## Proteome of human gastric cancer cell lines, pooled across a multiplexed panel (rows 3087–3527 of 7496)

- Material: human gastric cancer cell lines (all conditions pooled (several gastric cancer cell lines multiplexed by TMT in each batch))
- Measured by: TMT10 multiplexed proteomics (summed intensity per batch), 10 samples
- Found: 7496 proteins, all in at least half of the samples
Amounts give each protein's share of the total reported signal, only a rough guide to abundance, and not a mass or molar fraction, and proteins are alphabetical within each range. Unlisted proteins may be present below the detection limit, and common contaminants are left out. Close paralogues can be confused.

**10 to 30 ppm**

- AACS
- AAMP
- AARSD1
- ABCB10
- ABR
- ABRACL
- ACAD11
- ACBD5
- ACOT8
- ACSF3
- ACSM3
- ADAM15
- ADPGK
- AFG2A
- AGPAT3
- AGPAT5
- AHCYL1
- AIFM2
- ALDH1L2
- ANAPC1
- ANKMY2
- ANO1
- AP3S1
- APOL2
- ARHGAP17
- ARHGEF7
- ARIH1
- ARL1
- ARL8B
- ARMC1
- ARMC6
- ARMCX3
- ARMT1
- ATP2B4
- ATP6V1F
- ATP6V1H
- BAG5
- BCAP29
- BIN3
- BOD1L1
- BPHL
- BRAT1
- BRF1
- C1GALT1
- C6orf132
- C8orf33
- CASKIN2
- CBR3
- CBX8
- CC2D1A
- CCDC12
- CCDC134
- CCDC137
- CCDC51
- CCNB1
- CD276
- CD82
- CDC16
- CDH3
- CDIPT
- CDK2
- CDK9
- CDS2
- CEBPB
- CFAP20
- CFDP1
- CGAS
- CHAF1A
- CHCHD6
- CHD8
- CHDH
- CHMP3
- CLDN3
- CLIP2
- CMTM6
- CNOT9
- COA4
- COA6
- COG4
- COG5
- CORO7
- CPPED1
- CRAT
- CSNK1E
- CST3
- CTPS2
- CTSE
- CTSH
- CWF19L1
- CXADR
- CYP20A1
- DCAF1
- DCK
- DCTN4
- DDB2
- DDR1
- DDX28
- DDX31
- DDX55
- DHODH
- DHRS1
- DHRS7B
- DHTKD1
- DHX38
- DMAP1
- DMBT1
- DNAJB12
- DPP9
- DRAP1
- DUSP3
- EED
- EEF2K
- EFL1
- EFNB1
- EHMT1
- EHMT2
- EI24
- EIF2B2
- EIF2D
- EIF4E2
- EIF4G3
- ELP1
- EMC10
- EMC3
- EML2
- EP300
- EP400
- EPHB2
- ERAP2
- ERC1
- ERCC2
- EXOC4
- EXOC8
- EXOSC5
- FAH
- FASTKD5
- FDX1
- FECH
- FGFR2
- FKBP15
- FLAD1
- FLYWCH2
- FNBP1L
- FRG1
- FTL
- FTO
- FUCA1
- FUCA2
- FYTTD1
- GABPA
- GALK1
- GALM
- GALNT1
- GEMIN4
- GET4
- GLA
- GMPPB
- GPX4
- GRHL2
- GRIPAP1
- GSK3B
- GSTM4
- GTF2B
- GTF2E2
- GTF3C2
- GTF3C3
- GYG1
- HACL1
- HARS2
- HAX1
- HECTD1
- HGH1
- HIP1
- HLA-C
- HLTF
- HNMT
- HOOK1
- HRAS
- HS2ST1
- HSD3B1/HSD3B2
- HTRA2
- IBA57
- IFI35
- IGFBP3
- IL18
- INPP1
- INPPL1
- INTS4
- IPO8
- IRF3
- ISCU
- ISOC1
- ISY1
- ITM2B
- ITPR2
- ITSN2
- KANK2
- KAT8
- KDM8
- KIAA2013
- KIF14
- KIF22
- KIFBP
- KLK6
- KMT2A
- KMT2B
- LAMTOR2
- LANCL2
- LCP1
- LLPH
- LMAN2L
- LMF2
- LPCAT2
- LPCAT3
- LRP1
- LRWD1
- LYPD3
- LYPLAL1
- MAP2K3
- MAPK13
- MAPK14
- MAPRE2
- MCAM
- MDK
- MEAF6
- MECR
- MED1
- METTL3
- MFSD10
- MICU2
- MKNK1
- MME
- MPP7
- MRI1
- MRPL10
- MRPL27
- MRPS11
- MRPS24
- MYO1A
- MYO5B
- NCAPD3
- NCBP2
- NDRG3
- NDUFA11
- NDUFAF3
- NDUFB1
- NDUFB8
- NDUFC1
- NECTIN2
- NEMF
- NHERF2
- NIBAN1
- NIPSNAP3A
- NLE1
- NMI
- NOM1
- NOP9
- NRBP1
- NSD1
- NSRP1
- NSUN5
- NTMT1
- NUDCD2
- NUDT19
- NUDT4/NUDT4B
- NUDT9
- NVL
- OSBPL9
- OSTF1
- PAK1
- PAK4
- PALS1
- PARD6B
- PARP14
- PAXX
- PCCA
- PCF11
- PEA15
- PHF14
- PIK3C2A
- PLEKHA6
- PLP2
- PNKP
- PNMA2
- PNPLA6
- POLR2H
- POLR2J/POLR2J3
- POLR3A
- POM121C
- POMP
- PPIL3
- PPIL4
- PPM1A
- PPP1R14B
- PPP1R18
- PPP2R5E
- PPP4C
- PRC1
- PRKCA
- PRKCD
- PRNP
- PROCR
- PRPSAP2
- PRRC2B
- PSMF1
- PSMG1
- PTP4A2
- PTPN12
- PTRHD1
- PTTG1IP
- PYCR3
- QPRT
- RAB27A
- RAB32
- RAB3D
- RABL6
- RAI14
- RANBP3
- RAP1GDS1
- RAP2C
- RBM19
- RBMS1
- RBMXL1
- REEP4
- RESF1
- RHOF
- RIOX2
- RMC1
- RMND5A
- RNASEH2A
- RNF2
- ROMO1
- RPF1
- RPL26L1
- RPL36AL
- RPP40
- RRP7A
- RTF2
- S100A2
- SAP30
- SAP30BP
- SARG
- SBNO1
- SCAF1
- SCAF8
- SCIN
- SEPTIN8
- SFSWAP
- SH3BP1
- SH3BP4
- SIAE
- SIPA1L3
- SKIC3
- SLC25A19
- SLC25A20
- SLC35B2
- SLC38A1
- SLC39A7
- SLC44A1
- SLC4A7
- SNCG
- SP1
- SPEN
- SPOUT1
- SPRYD4
- SPTBN4
- SRFBP1
- SSH3
- ST6GALNAC1
- STAM
- STK39
- STK4
- STRN3
- TACC1
- TACC2
- TACO1
- TEX264
- TFB1M
- TFCP2
- TFIP11
- THNSL1
- TIGAR
- TIMM17A
- TIMMDC1
- TMA16
- TMED1
- TMED3
- TMEM11
- TMEM209
- TMEM245
- TMEM70
- TMF1
- TMT1A
- TOX4
- TP53
- TP53I11
- TP53I3
- TP53RK
- TRAPPC3
- TRIAP1
- TRIM16
- TRMT1
- TSC22D4
- TSPAN13
- TTC3
- TTN
- TUBGCP2
- UBE2A
- UBE2C
- UBE2E1
- UBE2H
- UBE2O
- UBFD1
- UBL4A
- UCK2
- URB2
- USP24
- USP48
- VAMP5
- VAV2
- VMA21
- VPS13C
- VPS26B
- VPS28
- WASHC4
- WDR70
- WFS1
- WIZ
- WNK1
- XPC
- YIPF4
- YIPF5
- ZC3H13
- ZCRB1
- ZMAT2
- ZMYM2
- ZMYM3
- ZNF141
- ZNF148
- ZNF598
- ZNF888